Escherichia coli metC Cystathionine beta-lyase MetC [P06721]

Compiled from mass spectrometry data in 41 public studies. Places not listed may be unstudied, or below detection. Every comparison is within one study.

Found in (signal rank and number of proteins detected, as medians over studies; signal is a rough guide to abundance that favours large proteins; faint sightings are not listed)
cultured cells (Escherichia coli with Piromyces finnis); no. 560 of 1600 (1 study)
cultured cells; no. 810 of 1800 (35 studies, middle half 510 to 1200)
biofilm; no. 1100 of 2400 (1 study)
cultured cells (Escherichia coli with Escherichia virus T7); no. 1600 of 2700 (1 study)

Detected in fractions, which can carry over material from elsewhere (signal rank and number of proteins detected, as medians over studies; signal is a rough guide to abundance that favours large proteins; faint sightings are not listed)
culture medium (Escherichia phage lambda with Escherichia coli); no. 440 of 1500 (1 study)
cultured cells, soluble high molecular weight fraction; no. 540 of 1800 (1 study)

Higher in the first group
norvaline added vs no addition, editing-deficient IleRS with clpB deletion [Escherichia coli K-12 cells]: 2.8-fold (n=4)
norvaline added vs no addition, editing-deficient IleRS [Escherichia coli K-12 cells]: 3.2-fold (n=4)
early stationary phase vs exponential phase [Escherichia coli K-12 DH5α cells grown in M9LB medium]: 1.8-fold (n=3)
hfq deletion vs wild type [Escherichia coli K-12 MG1655 cells grown in Gutnick minimal medium and nitrogen-starved for 24 h]: 2.3-fold (n=3)
nitroxoline-resistant mutant M7 vs wild type [Escherichia coli ATCC 25922 grown to early stationary phase in Mueller-Hinton broth]: 2-fold (n=4)
recA deletion vs wild type, both treated with ciprofloxacin [Escherichia coli clinical isolate FI14 cultures in LB medium]: 1.6-fold (n=6)
evolved K4Me1 vs K4e parental strain, during mevalonate production [engineered formatotrophic Escherichia coli K4 strains carrying the mevalonate pathway plasmid]: 1.7-fold (n=4)
evolved K4Me2 vs K4e parental strain, during mevalonate production [engineered formatotrophic Escherichia coli K4 strains carrying the mevalonate pathway plasmid]: 3.2-fold (n=4)
K4M* strain vs K4e parental strain [engineered formatotrophic Escherichia coli K4 strains]: 1.8-fold (n=3)
evolved K4Me1 vs K4e parental strain [engineered formatotrophic Escherichia coli K4 strains]: 1.8-fold (n=3)
evolved K4Me2 vs K4e parental strain [engineered formatotrophic Escherichia coli K4 strains]: 2.5-fold (n=3)
argR deletion vs wild type, both in glucose [Escherichia coli BW25113 cells grown in M9 minimal medium]: 1.6-fold (n=3)
0.5 mM IPTG vs no IPTG, phaB plasmid [engineered E. coli strain MX203 cultures]: 1.5-fold (n=3)

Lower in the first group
glucose plus casamino acids vs glucose only, wild type [Escherichia coli BW25113 cells grown in M9 minimal medium]: 11-fold (n=3)
glucose plus casamino acids vs glucose only, argR deletion [Escherichia coli BW25113 cells grown in M9 minimal medium]: 15-fold (n=3)
glucose plus casamino acids vs glucose only, strain LY177 [Escherichia coli cells grown in M9 minimal medium]: 4.7-fold (n=3)
tolC ybjP double deletion vs wild type, exponential phase [Escherichia coli BW25113 cells grown in Mueller Hinton broth, exponential phase]: 1.6-fold (n=3)
Resc4 expression vs natural metC expression [soluble fraction of E. coli delta metC cells grown in minimal medium to stationary phase]: quantified only in metC soluble (n=3)

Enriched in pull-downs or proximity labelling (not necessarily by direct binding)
PL6 probe enrichment vs DMSO [probe-labelled proteins enriched from live Escherichia coli K12 ΔpdxJ cells]: 6.7-fold (n=3)
PL8 probe enrichment vs DMSO [probe-labelled proteins enriched from live Escherichia coli K12 ΔpdxJ cells]: 5.4-fold (n=3)
PL11 probe enrichment vs DMSO [probe-labelled proteins enriched from live Escherichia coli K12 ΔpdxJ cells]: 22-fold (n=3)